**PS 42:7**

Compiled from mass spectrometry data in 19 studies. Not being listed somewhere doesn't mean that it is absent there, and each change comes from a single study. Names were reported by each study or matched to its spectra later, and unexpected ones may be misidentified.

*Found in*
liver (Mus musculus) — 5 studies
retina (Mus musculus) — 3 studies
sciatic nerve (Mus musculus) — 3 studies
brain (Mus musculus) — 2 studies
skeletal muscle (Mus musculus) — 2 studies
skeletal muscle (Danio rerio) — 1 study
BT-549 cells (Homo sapiens) — 1 study
RCC4 cells (Homo sapiens) — 1 study
testis (Mus musculus) — 1 study
kidney (Mus musculus) — 1 study
blood plasma (Mus musculus) — 1 study
dorsal root ganglion (Mus musculus) — 1 study
epididymal adipose tissue (Mus musculus) — 1 study
cerebral cortex (Mus musculus) — 1 study
cortical neurons (Mus musculus) — 1 study
spinal cord (Mus musculus) — 1 study

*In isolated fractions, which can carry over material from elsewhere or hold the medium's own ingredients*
frontal cortex, extracellular vesicles (Homo sapiens) — 1 study

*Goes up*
aged (112 weeks) vs young (8 weeks) [femoral muscle of male C57BL/6J mice]: 1.6x (n=5)

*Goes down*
Cre-positive (Myrf loss) vs Cre-negative, 12 weeks after tamoxifen [spinal cord of Plp1-iCKO-Myrf mice]: 1.9x (n=5)
Cre-positive (Myrf loss) vs Cre-negative, 18 weeks after tamoxifen [spinal cord of Plp1-iCKO-Myrf mice]: 3.1x (n=8)
Cre-positive (Myrf loss) vs Cre-negative, 24 weeks after tamoxifen [spinal cord of Plp1-iCKO-Myrf mice]: 2.2x (n=3)